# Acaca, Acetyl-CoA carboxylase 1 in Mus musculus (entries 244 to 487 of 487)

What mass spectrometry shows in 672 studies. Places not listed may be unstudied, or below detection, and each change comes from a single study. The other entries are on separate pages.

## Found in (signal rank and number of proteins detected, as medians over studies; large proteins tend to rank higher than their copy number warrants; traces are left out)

- forearm bone: no. 2900 of 6400 (1 study)
- intestine: no. 3300 of 8000 (1 study)
- hippocampal CA pyramidal cell layer: no. 2300 of 3800 (1 study)
- naive CD8+ T cells: no. 2500 of 4700 (2 studies, 2500 to 2600)
- dentate gyrus: no. 2300 of 3800 (2 studies, 1900 to 2700)
- large intestine: no. 3200 of 7300 (1 study)
- spleen T cells: no. 2200 of 3300 (1 study)
- circle of Willis: no. 2400 of 4000 (1 study)
- primary myoblasts: no. 2700 of 5000 (2 studies, 2300 to 3100)
- Hoxb8-derived neutrophils: no. 2400 of 3900 (1 study)
- pelvis: no. 3100 of 6100 (1 study)
- kidney glomerulus: no. 3700 of 8800 (1 study)
- full-grown oocytes: no. 2600 of 4200 (1 study)
- macrophages: no. 2900 of 5500 (2 studies, 2600 to 3300)
- forepaw: no. 2300 of 3500 (1 study)
- femur: no. 3100 of 6200 (1 study)
- calvaria: no. 2700 of 4600 (1 study)
- muscle-tendon junction: no. 2300 of 3400 (1 study)
- calvarial osteoblasts: no. 2800 of 4800 (1 study)
- dentate gyrus granule cell layer: no. 2500 of 3700 (1 study)
- small intestine epithelium: no. 2600 of 4200 (2 studies, 2100 to 3200)
- preCFU-E bone marrow progenitors: no. 2700 of 4400 (1 study)
- forebrain excitatory neurons: no. 2900 of 4700 (1 study)
- liver endothelial cells: no. 2700 of 4100 (1 study)
- cultured microglia: no. 3700 of 7000 (1 study)
- Paneth cells: no. 3200 of 4600 (1 study)

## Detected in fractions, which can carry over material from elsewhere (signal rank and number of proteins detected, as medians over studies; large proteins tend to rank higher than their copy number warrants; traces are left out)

- primary myoblasts, cytoplasm: no. 90 of 3800 (1 study)
- pancreatic cancer cells, cell surface: no. 55 of 590 (1 study)
- liver, post-nuclear supernatant: no. 160 of 3800 (1 study)
- liver, nuclear extract: no. 310 of 6500 (1 study)
- lung, extracellular vesicles: no. 240 of 3600 (1 study)
- cerebral cortex, synaptoneurosomes: no. 400 of 8600 (1 study)
- liver, cytoplasm: no. 420 of 6600 (1 study)
- brown adipose tissue, mitochondria: no. 220 of 1500 (3 studies, 59 to 320)
- SCLC cells, extracellular vesicles: no. 280 of 2300 (1 study)
- lung, nuclear extract: no. 560 of 7400 (1 study)
- liver, extracellular matrix: no. 370 of 2800 (1 study)
- brain, membranes: no. 470 of 4300 (2 studies, 400 to 540)
- embryonic stem cells, nucleus: no. 570 of 4200 (1 study)
- hippocampus, cytosol: no. 850 of 7800 (1 study)
- induced regulatory T cells, cell surface: no. 490 of 2400 (1 study)
- neocortex, 80S ribosomes: no. 500 of 2200 (1 study)
- intestinal organoids, mitochondria: no. 560 of 2700 (1 study)
- stem cells, chromatin: no. 730 of 4600 (1 study)
- T-cell blasts, exosomes: no. 640 of 3500 (1 study)
- cerebral cortex, cytosol: no. 1000 of 8200 (1 study)
- liver, membranes: no. 670 of 3500 (1 study)
- mesothelial cells, cytosol: no. 740 of 4200 (1 study)
- T-cell blasts, T-cell immunological synaptosomes: no. 670 of 3300 (1 study)
- astrocytes, culture medium: no. 680 of 3400 (1 study)
- MH-S cells, extracellular vesicles: no. 780 of 4300 (1 study)
- retina, membranes: no. 780 of 4200 (1 study)
- cerebral cortex, synaptosomes: no. 1000 of 6400 (2 studies, 850 to 1100)
- spinal cord, insoluble fraction: no. 790 of 3800 (1 study)
- dermal microvascular endothelial cells, extracellular vesicles: no. 750 of 3300 (1 study)
- frontal cortex, synaptosomes: no. 730 of 3000 (1 study)
- cancer-associated fibroblasts, culture medium: no. 790 of 3400 (1 study)
- embryonic stem cells, cytosol: no. 790 of 3300 (1 study)
- iKras PDAC cells, OOPS organic phase: no. 730 of 2800 (1 study)
- hippocampus, synaptosomes: no. 1100 of 6400 (2 studies, 900 to 1300)
- pancreas, soluble fraction: no. 880 of 4000 (1 study)
- epiblast stem cells, chromatin: no. 880 of 4000 (1 study)
- kidney, nuclear extract: no. 1200 of 7200 (1 study)
- small intestinal epithelial cells, cytosol: no. 1000 of 4900 (1 study)
- brain endothelial cells, extracellular vesicles: no. 1000 of 4900 (1 study)
- brain and spinal cord, myelin: no. 1000 of 4400 (1 study)
- gastrocnemius muscle, soluble fraction: no. 1000 of 4300 (1 study)
- retina photoreceptor segments, photoreceptor segments: no. 880 of 3000 (1 study)
- bone marrow, cytoplasm: no. 1400 of 7300 (1 study)
- C2C12 cells, cytoplasm: no. 1400 of 6900 (1 study)
- hepatic stellate cells, membranes: no. 1000 of 3900 (1 study)
- striatum, synaptosomes: no. 1500 of 7800 (1 study)
- gonadal white adipocytes, culture medium: no. 1400 of 6900 (1 study)
- brain, synaptoneurosomes: no. 1300 of 4300 (1 study)
- heart, membranes: no. 1400 of 4900 (1 study)
- bone marrow, membranes: no. 2000 of 8900 (1 study)
- small intestinal epithelial cells, membranes: no. 1800 of 6400 (1 study)

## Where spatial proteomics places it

- actin-binding proteins: cortical neurons
- cytoplasm: liver

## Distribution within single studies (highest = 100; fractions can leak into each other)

- liver 100, brain 40, kidney 26
- tendon 100, muscle-tendon junction 7, skeletal muscle 5
- BV-2 cells 100, cultured microglia 89, microglia 26
- liver 100, kidney 63, brain 39
- subcutaneous white adipose tissue 100, gonadal adipose tissue 95, lung 28, liver 27, down to kidney 9
- fractions of neural stem cells: cytosol 100, whole 66, nucleus 14
- fractions of 4T1 cells: small extracellular vesicles 100, large extracellular vesicles 65, 2800 g pellet 63, blebbisomes 37, down to motile vesicles 13

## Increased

- aorta segments of adult male Ldlr-/- mice; angiotensin II infusion vs saline: 2.5-fold (n=48)
- primary B cells from mouse lymph nodes, activated in culture; LPS + IL-4 stimulation vs naive: 3.9-fold (n=3)
- primary B cells from mouse lymph nodes; activated vs naive: 4.2-fold (n=3)
- CD19+ B cells sorted from lymph nodes of adult C57BL/6 mice; LPS and IL-4 (24 h) vs naive: 2.7-fold (n=3)
- splenic CD23+ B cells from mice, purified and stimulated in vitro; TLR9 ligand added vs none, in wild-type B cells stimulated with anti-IgM and anti-CD40: 1.4-fold (n=4)
- splenic CD23+ B cells from mice, purified and stimulated in vitro; TLR9 ligand added vs none, in Rock1 knockout B cells stimulated with anti-IgM and anti-CD40: 1.4-fold (n=4)
- B cells purified from lymph nodes of adult C57BL/6 mice; anti-CD40 (40 h) vs naive: 1.8-fold (n=3)
- B cells purified from lymph nodes of adult C57BL/6 mice; anti-CD40 + IL-4 (40 h) vs naive: 2.5-fold (n=3)
- B cells purified from lymph nodes of adult C57BL/6 mice; anti-IgM (40 h) vs naive: 2.4-fold (n=3)
- B cells purified from lymph nodes of adult C57BL/6 mice; anti-IgM + anti-CD40 (40 h) vs naive: 3.4-fold (n=3); this study has 2 more such comparisons
- CD8+ T cells from wild-type mice; CD3/CD28 stimulation for 48 h vs not stimulated, Foxk1 knockout: 3-fold (n=4)
- mouse embryonic fibroblasts and early iPSC colonies during reprogramming with Yamanaka factors; day 3 vs day 0 of reprogramming, CYLD-deficient: 1.7-fold (n=3)
- mouse embryonic stem cells (E14TG2a) differentiated towards epiblast-like cells; 48 h of epiblast-like cell induction vs untreated: 1.6-fold (n=4)
- mouse embryonic stem cells (E14TG2a) differentiated towards epiblast-like cells; 72 h of epiblast-like cell induction vs untreated: 1.9-fold (n=4)
- mouse E14Tg2a embryonic stem cells; 2iL to serum/LIF for 7 days vs 2iL: 1.5-fold (n=3)
- epiblast-like cells differentiated for 48 h from mouse J1 embryonic stem cells vs naive mouse J1 embryonic stem cells cultured in 2i/LIF; epiblast-like cells (48 h differentiation) vs naive embryonic stem cells, both wild type: 2.6-fold (n=3)
- mouse embryonic stem cell-derived gastruloids; 72 h vs 0 h: 1.5-fold (n=3)
- mouse embryonic stem cell-derived gastruloids; 120 h vs 0 h: 1.6-fold (n=3)
- kidney of C57BL/6J mice; 4 weeks vs 1 week of age: 2.4-fold (n=10)
- mouse kidney medullary (KM) cells; ethanol vs untreated, in wild-type cells: 2.3-fold (n=3)
- mouse kidney medullary (KM) cells; ethanol vs untreated, in Bbs4 knockout cells: 2.1-fold (n=3)
- mitochondria isolated from liver of adult C3H/HeJ mice; DEN-induced tumor vs nontumor tissue of DEN-treated mice: 1.6-fold (n=9)
- livers of 5-week-old HyD-LIR flox/flox mice; hepatocyte-specific HyD-LIR-Venus expression (Alb-Cre) vs HyD-LIR flox/flox control without Cre: 3.1-fold
- liver of mice; Coasy ASO vs control ASO, both on CDAHFD: 1.9-fold (n=6)
- liver tissue of adult male C57BL/6N mice on a chow diet; IMT vs vehicle, both on a chow diet: 1.7-fold (n=3)
- liver of C57BL/6J mice; 4 weeks vs 1 week of age: 3.1-fold (n=10)
- liver of female Lal-/- (lysosomal acid lipase-deficient) mice; lanifibranor (30 mg/kg, 21 days) vs vehicle: 2-fold (n=4)
- cytoplasmic fraction of livers from 3-month-old C57BL/6 mice; hepatocyte Atg7 knockout with p62 S351A vs control: 1.9-fold
- cytoplasmic fraction of livers from 3-month-old C57BL/6 mice; hepatocyte-specific Atg7 knockout vs control: 2.6-fold
- CD11b-positive microglia isolated from cerebrum of mice; APP NL-G-F knock-in vs wild type, 6 months old: 5.5-fold (n=3)
- CD11b-positive microglia isolated from cerebrum of mice; APP NL-G-F knock-in vs wild type, 12 months old: 8.1-fold (n=3)
- acutely isolated (CD11b MACS) microglia from mice; Cln3Δex7/8 homozygous vs control, at 12 months of age: 1.6-fold (n=4)
- oocyte-like cells (mini-oocytes) induced in culture from mouse embryonic stem cells vs fully grown oocytes collected from ovaries of mice; 4F mini-oocytes (day 21) vs in vivo fully grown oocytes: 1.6-fold (n=3)
- oocyte-like cells (mini-oocytes) induced in culture from mouse embryonic stem cells vs fully grown oocytes collected from ovaries of mice; 8F mini-oocytes (day 21) vs in vivo fully grown oocytes: 2-fold (n=3)
- pancreatic islets of female mice; beta-cell Vps41 knockout vs floxed control: 1.9-fold (n=3)
- conditioned medium from ex vivo cultured perigonadal adipose tissue of adult male C57BL/6J mice; overfeeding-induced obesity vs ad libitum obesity: 2.6-fold (n=5)
- subcutaneous white adipose tissue of male C57BL/6J mice; cold (5 °C) vs thermoneutral (30 °C), 3 weeks: 3.4-fold (n=5)
- white adipose tissue of mice; 5% protein vs 20% protein diet, both high-carbohydrate, wild type: 3.8-fold (n=4)

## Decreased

- 3T3-L1 adipocytes differentiated in culture; Lactobacillus reuteri lysate vs untreated, day 8 of differentiation: 2.3-fold (n=4)
- secreted proteins in concentrated culture supernatant of mouse 9091 pancreatic cancer cells; trametinib plus nintedanib (7 days) vs untreated: 3.7-fold (n=3)
- primary B cells from mouse lymph nodes, activated in culture; rapamycin vs no rapamycin, both with anti-IgM + anti-CD40 + IL-4: 1.8-fold (n=3)
- mouse Ba/F3 cells expressing FLT3-ITD with the insertion in the juxtamembrane domain; quizartinib (24 h) vs untreated: 2.1-fold (n=4)
- mouse Ba/F3 cells expressing FLT3-ITD with the insertion in the tyrosine kinase domain; quizartinib (24 h) vs untreated: 1.9-fold (n=4)
- single pre-implantation mouse embryos; mTOR inhibitor (2 days) vs normal E4.5: 1.7-fold (n=5)
- brain of C57BL/6J mice; 4 weeks vs 1 week of age: 1.7-fold (n=9)
- interscapular brown adipose tissue of mice; high-fat diet vs normal chow diet: 3.5-fold (n=4)
- brown adipose tissue of mice; 12 weeks high-fat diet vs chow diet, in wild type: 3.6-fold (n=4)
- cultured mouse cells with mutant ZNG1 vs cultured mouse cells with wild-type ZNG1; ZNG1 mutant vs wild type, both with Beng50: 1.6-fold (n=4)
- mouse embryonic fibroblasts and early iPSC colonies during reprogramming with Yamanaka factors; CYLD-deficient vs wild-type, day 3 of reprogramming: 1.5-fold (n=3)
- mouse E14 embryonic stem cells; mTOR inhibitor (12 h) vs untreated: 1.7-fold (n=3)
- mouse E14 embryonic stem cells; mTOR inhibitor (24 h) vs untreated: 2-fold (n=3)
- epididymal visceral white adipose tissue of mice; 8 weeks high-fat diet vs 8 weeks regular chow: 13-fold (n=5)
- epididymal visceral white adipose tissue of mice; 4 weeks high-fat diet then 4 weeks chow vs 8 weeks regular chow: 8.9-fold (n=5)
- neutrophils differentiated from mouse Hoxb8 cells for 4 days vs mouse Hoxb8 cell-derived progenitors, before differentiation; day 4 neutrophils vs day 0 progenitors, control cells: 1.6-fold (n=3)
- immortalized mouse macrophages with CRISPR MARCKS knockout; LPS (24 h) vs untreated, in MARCKS knockout cells: 1.5-fold (n=3)
- inguinal white adipose tissue of adult male C57BL/6J mice; high-fat diet-induced obesity vs chow-fed control: 2.2-fold (n=5)
- liver of mice; CDAHFD vs regular chow: 2-fold (n=6)
- liver of adult male C57BL/6J mice; high-fat diet alternating with ketogenic diet vs high-fat diet alone: 2.9-fold (n=2)
- liver of adult mice fed a high-fat, high-fructose, high-cholesterol (HFFC) diet; arachidonic acid-rich ARASCO oil diet vs standard HFFC diet, in Faah S268D knock-in mice: 1.5-fold (n=7)
- liver of mice; long-acting glucagon analogue vs vehicle, chow diet: 2.3-fold (n=4)
- liver of mice; high-fat diet vs low-fat diet: 2.2-fold (n=5)
- matrix vesicles isolated from extracellular matrix of MC3T3-E1 mouse osteoblast cultures; day 21 vs day 7 of osteogenic differentiation: 1.4-fold (n=3)
- mouse NIH-3T3 fibroblasts; valinomycin vs vehicle: 1.8-fold (n=3)
- mouse NIH-3T3 fibroblasts; valinomycin with oleic acid vs valinomycin alone: 5.9-fold (n=3)
- oocytes isolated from mouse ovaries; postnatal day 5 vs day 2: 1.6-fold (n=6)
- right ventricle of adult mice; chronic hypoxia vs standard chow diet (normoxia): 1.5-fold (n=4)
- subcutaneous white adipose tissue of adult male C57BL/6 mice; high-fat diet vs control diet: 3.7-fold (n=6)
- subcutaneous white adipose tissue of adult male C57BL/6 mice; high-fat diet in low responders vs control diet: 3.2-fold (n=5)
- visceral white adipose tissue of adult male C57BL/6 mice; high-fat diet vs control diet: 3.9-fold (n=6)
- visceral white adipose tissue of adult male C57BL/6 mice; high-fat diet in low responders vs control diet: 3-fold (n=6)

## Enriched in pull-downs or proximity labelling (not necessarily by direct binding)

- biotin-labeled proteins enriched from mouse cerebellum after in vivo photo-proximity labeling with labeling reagent 2; Nb381-DBF (GRID2-targeted) vs MBF-COOH photosensitizer: 2.5-fold (n=2)
- streptavidin pull-downs of BirA*-fusion proximity labeling in mouse embryonic fibroblasts (MEFs); BirA*-Roquin-1 pull-down vs BirA* alone: 8.3-fold (n=4)
- streptavidin pull-downs of TurboID-biotinylated proteins from mouse N2a neuroblastoma cells stably expressing TurboID, labelled with 50 µM biotin for 30 min; BIN1 isoform 1-TurboID vs cytosolic TurboID proximity labeling: 3-fold (n=3)
- antibody-guided proximity-labeling pull-downs from mouse RAW264.7 macrophage cells; SSBP1 antibody vs PABPC1 antibody: 4.8-fold (n=3)

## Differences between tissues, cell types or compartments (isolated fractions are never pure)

- extracellular vesicles from mouse 4T1 breast cancer cells; MoVes vs small EVs: 6.7-fold lower (n=3)
- extracellular vesicles from mouse 4T1 breast cancer cells; MoVes vs large EVs: 5.6-fold lower (n=3)
- Mus musculus; brain capillary fraction vs whole brain lysate: 3.1-fold lower (n=4)
- Mus musculus; isolated brain endothelial cells vs full brain tissue: 3.4-fold lower (n=4)
- Mus musculus synaptic membranes; cerebellum vs hippocampus, males: 4.4-fold lower (n=4)
- Mus musculus; GFP-positive interneurons vs GFP-negative cells, both sham: 2.4-fold higher (n=6)
- Mus musculus; kidney vs brain: 1.6-fold lower (n=2)
- Mus musculus; kidney vs brain: 1.6-fold higher (n=2)
- Mus musculus nuclear extract; kidney vs liver, ZT4: 4.6-fold lower (n=3)
- Mus musculus nuclear extract; kidney vs liver, ZT7: 5.6-fold lower (n=3)
- hepatocytes sorted by CD73 and E-cadherin from mouse liver; lobule layer 8 vs lobule layer 1: 2.1-fold higher (n=5)
- Mus musculus; liver vs brain: 2.5-fold higher (n=2)
- Mus musculus nuclear extract; lung vs liver, ZT7: 2.7-fold lower (n=3)
- mouse neural stem cells; nucleus vs whole cell input: 4.5-fold lower (n=4)
- mouse neural stem cells; nucleus vs cytosol: 7.2-fold lower (n=4)
- Mus musculus; sorted mast cells vs total peritoneal exudate cells: 1.7-fold lower (n=6)
- Mus musculus; preCFU-E vs preMegE, both wild type: 2.1-fold higher (n=3)
- Mus musculus; outer nuclear layer vs photoreceptor segments, in control mice: 2.4-fold lower (n=6)
- Mus musculus T-cell blasts; exosomes vs parental cell lysate: 3.2-fold lower (n=3)
- Mus musculus T-cell blasts; TIS vs parental cell lysate: 2.3-fold lower (n=3)
- soleus muscle of mice, dissected into parts; tendon vs central muscle: 18-fold higher (n=4)
- soleus muscle of mice, dissected into parts; tendon vs muscle-tendon junction: 12-fold higher (n=4)

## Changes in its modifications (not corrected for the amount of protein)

- S1215 phosphorylation (Q5SWU9): mouse 3T3-L1 adipocytes differentiated in culture; insulin (100 nM, 10 min) vs no insulin, in dexamethasone-treated cells: 1.9-fold lower (n=4)
- S1215 phosphorylation (Q5SWU9): mouse 3T3-L1 adipocytes differentiated in culture; antimycin A vs untreated, both insulin-stimulated: 7.5-fold higher (n=4)
- S1215 phosphorylation (Q5SWU9): mouse 3T3-L1 adipocytes differentiated in culture; dexamethasone vs untreated, both unstimulated: 4.8-fold higher (n=4)
- S1215 phosphorylation (Q5SWU9): mouse 3T3-L1 adipocytes differentiated in culture; antimycin A vs untreated, both unstimulated: 19-fold higher (n=4)
- S1217 phosphorylation (Q5SWU9): mouse 3T3-L1 adipocytes differentiated in culture; insulin (100 nM, 10 min) vs no insulin, in dexamethasone-treated cells: 1.8-fold lower (n=4)
- S1258 phosphorylation (Q5SWU9): mouse Ba/F3 pro-B cells expressing JAK2 V617F; Ybx1 shRNA knockdown vs non-targeting shRNA: 1.8-fold higher (n=4)
- S1258 and/or S1262 phosphorylation (Q5SWU9): mouse 3T3-L1 adipocytes differentiated in culture; dexamethasone vs untreated, both insulin-stimulated: 2-fold lower (n=4)
- S1258 and/or S1262 phosphorylation (Q5SWU9): mouse 3T3-L1 adipocytes differentiated in culture; dexamethasone vs untreated, both unstimulated: 2.4-fold lower (n=4)
- S1262 phosphorylation (Q5SWU9): mouse Ba/F3 cells expressing FLT3-ITD with the insertion in the juxtamembrane domain; quizartinib (24 h) vs untreated: 3.4-fold lower (n=4)
- S23 phosphorylation (Q5SWU9): mouse 3T3-L1 adipocytes differentiated in culture; dexamethasone vs untreated, both insulin-stimulated: 3.4-fold lower (n=4)
- S23 phosphorylation (Q5SWU9): mouse embryonic stem cells (E14TG2a) differentiated towards epiblast-like cells; 5 min of epiblast-like cell induction vs untreated: 6.7-fold higher (n=4)
- S23 phosphorylation (Q5SWU9): mouse embryonic stem cells (E14TG2a) differentiated towards epiblast-like cells; 30 min of epiblast-like cell induction vs untreated: 8.9-fold higher (n=4)
- S23 phosphorylation (Q5SWU9): mouse embryonic stem cells (E14TG2a) differentiated towards epiblast-like cells; 1 h of epiblast-like cell induction vs untreated: 8.2-fold higher (n=4)
- S23 phosphorylation (Q5SWU9): Erk1-knockout, Erk2-null mouse embryonic stem cells expressing analogue-sensitive Erk2 Q103A and inducible cRAF-ErT2; 4OHT induction of cRAF-ErT2 (2 h) vs non-induced, both with DMSO: 12-fold higher (n=3)
- S23 phosphorylation (Q5SWU9): Erk1-knockout, Erk2-null mouse embryonic stem cells expressing analogue-sensitive Erk2 Q103A and inducible cRAF-ErT2; 1-NM-PP1 vs DMSO pretreatment, both with 4OHT induction: 2.2-fold lower (n=3)
- S25 phosphorylation (Q5SWU9): mouse 3T3-L1 adipocytes differentiated in culture; dexamethasone vs untreated, both unstimulated: 5-fold lower (n=4)
- S25 phosphorylation (Q5SWU9): mouse 3T3-L1 adipocytes differentiated in culture; TNF vs untreated, both unstimulated: 2.1-fold lower (n=4)
- S25 phosphorylation (Q5SWU9): mouse Ba/F3 pro-B cells expressing JAK2 V617F; MEK inhibitor vs DMSO: 2.1-fold lower (n=4)
- S25 phosphorylation (Q5SWU9): Erk1-knockout, Erk2-null mouse embryonic stem cells expressing analogue-sensitive Erk2 Q103A and inducible cRAF-ErT2; 4OHT induction of cRAF-ErT2 (2 h) vs non-induced, both with DMSO: 3.9-fold higher (n=3)
- S25 phosphorylation (Q5SWU9): Erk1-knockout, Erk2-null mouse embryonic stem cells expressing analogue-sensitive Erk2 Q103A and inducible cRAF-ErT2; 1-NM-PP1 vs DMSO pretreatment, both with 4OHT induction: 1.6-fold lower (n=3)
- S29 phosphorylation (Q5SWU9): mouse 3T3-L1 adipocytes differentiated in culture; dexamethasone vs untreated, both insulin-stimulated: 3.1-fold lower (n=4)
- S29 phosphorylation (Q5SWU9): mouse 3T3-L1 adipocytes differentiated in culture; dexamethasone vs untreated, both unstimulated: 5.2-fold lower (n=4)
- S29 phosphorylation (Q5SWU9): mouse 3T3-L1 adipocytes differentiated in culture; TNF vs untreated, both unstimulated: 2.3-fold lower (n=4)
- S29 phosphorylation (Q5SWU9): mouse Ba/F3 pro-B cells expressing JAK2; EPO vs untreated, wild-type JAK2: 3.2-fold lower (n=4)
- S29 phosphorylation (Q5SWU9): mouse Ba/F3 cells expressing FLT3-ITD with the insertion in the juxtamembrane domain; quizartinib (24 h) vs untreated: 4.2-fold lower (n=4)
- S29 phosphorylation (Q5SWU9): mouse embryonic stem cells (E14TG2a) differentiated towards epiblast-like cells; 5 min of epiblast-like cell induction vs untreated: 3.2-fold higher (n=4)
- S29 phosphorylation (Q5SWU9): mouse embryonic stem cells (E14TG2a) differentiated towards epiblast-like cells; 30 min of epiblast-like cell induction vs untreated: 4.4-fold higher (n=4)
- S29 phosphorylation (Q5SWU9): mouse embryonic stem cells (E14TG2a) differentiated towards epiblast-like cells; 1 h of epiblast-like cell induction vs untreated: 4.5-fold higher (n=4)
- S29 phosphorylation (Q5SWU9): mouse embryonic stem cells (E14TG2a) differentiated towards epiblast-like cells; 72 h of epiblast-like cell induction vs untreated: 3.8-fold higher (n=4)
- S29 phosphorylation (Q5SWU9): Erk1-knockout, Erk2-null mouse embryonic stem cells expressing analogue-sensitive Erk2 Q103A and inducible cRAF-ErT2; 4OHT induction of cRAF-ErT2 (2 h) vs non-induced, both with DMSO: 1.7-fold lower (n=3)
- S29 phosphorylation (Q5SWU9): Erk1-knockout, Erk2-null mouse embryonic stem cells expressing analogue-sensitive Erk2 Q103A and inducible cRAF-ErT2; 1-NM-PP1 vs DMSO pretreatment, both with 4OHT induction: 1.6-fold higher (n=3)
- S29 phosphorylation (Q5SWU9): liver of mice; long-acting glucagon analogue vs vehicle, chow diet: 2.5-fold lower (n=4)
- S49 phosphorylation (Q5SWU9): ULK1/ULK2 double knockout mouse embryonic fibroblasts; HBSS starvation (1 h) vs fed DMEM, in ULK1-re-expressing cells: 3.2-fold higher (n=5)
- S5 phosphorylation (Q5SWU9): 3T3-L1 adipocytes differentiated in culture from fibroblasts; BCNU and auranofin (2 h) vs untreated, both stimulated with insulin: 2.7-fold higher (n=4)
- S5 phosphorylation (Q5SWU9): 3T3-L1 adipocytes differentiated in culture from fibroblasts; insulin stimulation vs no insulin, both untreated: 28-fold higher (n=4)
- S5 phosphorylation (Q5SWU9): mouse 3T3-L1 adipocytes differentiated in culture; insulin (100 nM, 10 min) vs no insulin, in control cells: 18-fold higher (n=6)
- S5 phosphorylation (Q5SWU9): mouse 3T3-L1 adipocytes differentiated in culture; insulin (100 nM, 10 min) vs no insulin, in dexamethasone-treated cells: 25-fold higher (n=4)
- S5 phosphorylation (Q5SWU9): mouse 3T3-L1 adipocytes differentiated in culture; insulin (100 nM, 10 min) vs no insulin, in TNF-treated cells: 14-fold higher (n=4)
- S5 phosphorylation (Q5SWU9): mouse 3T3-L1 adipocytes differentiated in culture; insulin (100 nM, 10 min) vs no insulin, in MPQ-treated cells: 25-fold higher (n=4); this study has 6 more such comparisons
- S5 phosphorylation (Q5SWU9): ULK1/ULK2 double knockout mouse embryonic fibroblasts; HBSS starvation (1 h) vs fed DMEM, in ULK1-re-expressing cells: 2-fold lower (n=5)
- S5 phosphorylation (Q5SWU9): mouse embryonic stem cells grown in SILAC medium; etoposide (0.5 µM, 4 h) vs untreated: 2.9-fold lower (n=2)
- S5 phosphorylation (Q5SWU9): Erk1-knockout, Erk2-null mouse embryonic stem cells expressing analogue-sensitive Erk2 Q103A and inducible cRAF-ErT2; 4OHT induction of cRAF-ErT2 (2 h) vs non-induced, both with DMSO: 1.8-fold higher (n=3)
- S5 phosphorylation (Q5SWU9): Erk1-knockout, Erk2-null mouse embryonic stem cells expressing analogue-sensitive Erk2 Q103A and inducible cRAF-ErT2; 1-NM-PP1 vs DMSO pretreatment, both with 4OHT induction: 1.6-fold lower (n=3)
- S5 phosphorylation (Q5SWU9): hippocampus of adult male C57BL/6N mice; pilocarpine-induced status epilepticus vs mock treatment, both 4 h after, diazepam given to both: 1.4-fold higher (n=4)
- S52 phosphorylation (Q5SWU9): mouse Ba/F3 pro-B cells expressing JAK2 V617F; Ybx1 shRNA knockdown vs non-targeting shRNA: 2.7-fold lower (n=4)
- S54 and/or S55 phosphorylation (Q5SWU9): mouse Ba/F3 pro-B cells expressing JAK2 V617F; Ybx1 shRNA knockdown vs non-targeting shRNA: 3.2-fold lower (n=4)
- S79 phosphorylation (Q5SWU9): mouse 3T3-L1 adipocytes differentiated in culture; chronic insulin vs untreated, both insulin-stimulated: 4.9-fold lower (n=4)
- S79 phosphorylation (Q5SWU9): mouse 3T3-L1 adipocytes differentiated in culture; antimycin A vs untreated, both insulin-stimulated: 3.7-fold higher (n=4)
- S79 phosphorylation (Q5SWU9): mouse 3T3-L1 adipocytes differentiated in culture; chronic insulin vs untreated, both unstimulated: 4.3-fold lower (n=4)
- S79 phosphorylation (Q5SWU9): mouse 3T3-L1 adipocytes differentiated in culture; dexamethasone vs untreated, both unstimulated: 2.6-fold higher (n=4)
- S79 phosphorylation (Q5SWU9): mouse 3T3-L1 adipocytes differentiated in culture; antimycin A vs untreated, both unstimulated: 4-fold higher (n=4)
- S79 phosphorylation (Q5SWU9): mouse Ba/F3 pro-B cells expressing JAK2; JAK2 V617F vs wild-type JAK2, both untreated: quantified only in V617F untreated (n=4)
- S79 phosphorylation (Q5SWU9): mouse Ba/F3 cells expressing FLT3-ITD with the insertion in the juxtamembrane domain; quizartinib (24 h) vs untreated: 2-fold lower (n=4)
- S79 phosphorylation (UID9110): mouse IB10 embryonic stem cells; 0.1 Gy X-rays vs unirradiated, 0.5 h after irradiation: 1.7-fold lower (n=6)
- S79 phosphorylation (UID9110): mouse IB10 embryonic stem cells; 0.1 Gy X-rays vs unirradiated, 4 h after irradiation: 1.8-fold lower (n=6)
- S79 phosphorylation (Q5SWU9): liver of mice; long-acting glucagon analogue vs vehicle, chow diet: 2.7-fold lower (n=4)
- S79 phosphorylation (Q5SWU9): mouse NIH3T3 cell clones stably expressing human Erk1; day 3 vs day 1 after plating, Erk1 R84H: 5.3-fold higher (n=3)
- S79 phosphorylation (Q5SWU9): mouse NIH3T3 cell clones stably expressing human Erk1; day 3 vs day 1 after plating, Erk1 R84S: 4.6-fold higher (n=3)
- S79 phosphorylation (Q5SWU9): mouse NMuMG mammary epithelial cells stably expressing the indicated construct; Fgfr2 lacking exon 18 overexpression vs GFP: 1.5-fold higher (n=4)
- T1195 phosphorylation (Q5SWU9): mouse 3T3-L1 adipocytes differentiated in culture; antimycin A vs untreated, both insulin-stimulated: 9.5-fold higher (n=4)
- T1195 phosphorylation (Q5SWU9): mouse 3T3-L1 adipocytes differentiated in culture; antimycin A vs untreated, both unstimulated: 8.7-fold higher (n=4)